## NCU08561, Succinate/fumarate mitochondrial transporter, Neurospora crassa

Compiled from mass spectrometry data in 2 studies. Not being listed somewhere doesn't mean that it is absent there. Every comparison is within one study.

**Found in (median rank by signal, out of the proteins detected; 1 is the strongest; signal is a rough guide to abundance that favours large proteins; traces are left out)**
  mycelium	rank 740 of 3600 (1 study)
  conidia	rank 800 of 3600 (1 study)
  cultured cells	rank 850 of 3600 (1 study)